Lmo7 LIM domain 7, Rattus norvegicus

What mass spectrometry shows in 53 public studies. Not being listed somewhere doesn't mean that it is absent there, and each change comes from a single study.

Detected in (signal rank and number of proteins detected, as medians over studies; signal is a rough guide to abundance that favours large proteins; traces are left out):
• lung | no. 410 of 7600 (2 studies, 310 to 510)
• atrial cardiomyocytes | no. 450 of 4400 (1 study)
• frontal cortex | no. 900 of 6700 (1 study)
• primitive heart tube | no. 950 of 7100 (1 study)
• heart | no. 750 of 4200 (9 studies, middle half 420 to 1200)
• astrocytes | no. 320 of 780 (1 study)
• nucleus accumbens | no. 980 of 5900 (2 studies, 870 to 1100)
• glomerulus | no. 1100 of 6200 (1 study)
• heart left ventricle | no. 850 of 3300 (4 studies, 250 to 1500)
• bronchoalveolar lavage fluid | no. 560 of 1100 (1 study)
• submandibular gland | no. 1300 of 4700 (1 study)
• medial prefrontal cortex | no. 1200 of 4500 (1 study)
• kidney | no. 1700 of 7300 (3 studies, 1500 to 1700)
• INS-1E cells | no. 2000 of 10000 (1 study)
• INS-1 cells | no. 1500 of 5000 (1 study)
• kidney tubules | no. 1600 of 5900 (1 study)
• hippocampus | no. 1600 of 5200 (6 studies, 1100 to 3000)
• left atrium | no. 1800 of 5600 (1 study)
• right atrium | no. 1800 of 5700 (1 study)
• cerebral cortex | no. 1600 of 3900 (1 study)
• bone marrow mesenchymal stromal cells | no. 2200 of 7300 (1 study)
• heart primordium | no. 2300 of 7200 (1 study)
• cardiomyocyte-neuron co-culture | no. 1400 of 2500 (1 study)
• left ventricle | no. 2100 of 5400 (1 study)
• skeletal muscle | no. 1700 of 3400 (1 study)
• brain | no. 2300 of 5700 (2 studies, 1900 to 2600)
• right ventricle | no. 2200 of 5300 (1 study)
• R28 cells | no. 2000 of 4200 (1 study)
• neocortex | no. 2000 of 3300 (1 study)
• liver | no. 2200 of 4100 (3 studies, 560 to 2700)
• neurointermediate lobe of pituitary | no. 3200 of 7400 (2 studies, 3200 to 3300)
• medial amygdala | no. 3100 of 4500 (1 study)
• cerebellar white matter | no. 3300 of 4900 (1 study)

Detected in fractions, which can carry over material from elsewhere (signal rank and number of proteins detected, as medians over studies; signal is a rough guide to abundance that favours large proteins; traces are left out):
• INS-1E cells, nucleus | no. 280 of 9300 (1 study)
• frontal cortex, synaptosomes | no. 850 of 6700 (1 study)
• L6 myoblasts, membranes | no. 1700 of 6200 (1 study)

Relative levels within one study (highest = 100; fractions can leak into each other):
• lung 100, kidney 26, skeletal muscle 21, testis 2
• tumor cell spheroids 100, angiotumoroids 31
• fractions of INS-1E cells: nucleus 100, whole 5, cytoplasm 1, membranes 1

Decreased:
• angiotumoroids of primary rat breast tumor cells co-cultured with adipose-derived microvascular fragments in low-attachment culture vs spheroids of primary rat breast tumor cells grown in low-attachment culture; angiotumoroid (tumor cells plus microvascular fragments) vs tumor cell spheroid: 2.7x (n=4)
• rat INS-1E insulinoma cells; thapsigargin 200 nM (24 h) vs untreated: 1.3x (n=2)
• neonatal rat ventricular myocytes in culture; Tbx18 transduction vs GFP transduction: 1.6x (n=5)

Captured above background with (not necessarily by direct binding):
• RFP-Trap pull-downs from neonatal rat ventricular myocytes; PDE3A1-mCherry pull-down vs mCherry alone: quantified only in PDE3A1 bait (n=3)
• RFP-Trap pull-downs from neonatal rat ventricular myocytes; PDE3A2-mCherry pull-down vs mCherry alone: quantified only in PDE3A2 bait (n=3)

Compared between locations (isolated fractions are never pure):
• Rattus norvegicus; C6 glioma cells vs astrocytes: quantified only in Astrocytes alone (n=11)
• femoral bone tissue of rats; defect callus with scaffold vs contralateral bone, diabetic rats, 21 days: 1.3x higher (n=4)
• Rattus norvegicus INS-1E cells; cytoplasm vs total lysate: 7.1x lower (n=3)
• Rattus norvegicus INS-1E cells; membrane fraction vs total lysate: 7.5x lower (n=3)
• Rattus norvegicus INS-1E cells; nucleus vs total lysate: 17x higher (n=3)
• Rattus norvegicus; tubules vs glomeruli, after ex vivo perifusion: 2x lower (n=3)
• Rattus norvegicus; lung vs kidney: 3.6x higher (n=4)
• Rattus norvegicus; testis vs kidney: 10x lower (n=4)

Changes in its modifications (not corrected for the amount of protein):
• S1037 phosphorylation (A0A0G2K8R3): differentiated rat L6 myotubes; hyperosmotic stress vs untreated: 3.5x higher (n=3)
• S1043 phosphorylation (A0A0G2K8R3): differentiated rat L6 myotubes; aripiprazole vs untreated: 1.9x higher (n=4)
• S1045 phosphorylation (A0A0G2K8R3): differentiated rat L6 myotubes; hyperosmotic stress vs untreated: 2.2x higher (n=3)
• S1053 phosphorylation (A0A0G2K8R3): differentiated rat L6 myotubes; hyperosmotic stress vs untreated: 1.9x lower (n=3)
• S1546 phosphorylation (A0A0G2K8R3): differentiated rat L6 myotubes; aripiprazole vs untreated: 2.1x lower (n=4)
• S1616 phosphorylation (A0A0G2K8R3): differentiated rat L6 myotubes; hyperosmotic stress vs untreated: 3.4x higher (n=3)
• S320 phosphorylation (A0A0G2K174): rat cardiac cells in an in vitro model of myocardial hypertrophy and fibrosis; myocardial hypertrophy and fibrosis model vs control: 1.8x lower (n=3)
• S439 phosphorylation (A0A0G2K8R3): differentiated rat L6 myotubes; hyperosmotic stress vs untreated: 1.5x higher (n=3)
• S654 phosphorylation (A0A0G2K8R3): differentiated rat L6 myotubes; DNP vs untreated: 2.5x lower (n=4)
• S654 phosphorylation (A0A0G2K8R3): differentiated rat L6 myotubes; hyperosmotic stress vs untreated: 2x higher (n=3)
• S657 phosphorylation (A0A0G2K8R3): differentiated rat L6 myotubes; DNP vs untreated: 2.1x lower (n=4)
• S657 phosphorylation (A0A0G2K8R3): differentiated rat L6 myotubes; hyperosmotic stress vs untreated: 2.2x higher (n=3)
• S702 phosphorylation (A0A0G2K8R3): differentiated rat L6 myotubes; hyperosmotic stress vs untreated: 10x higher (n=3)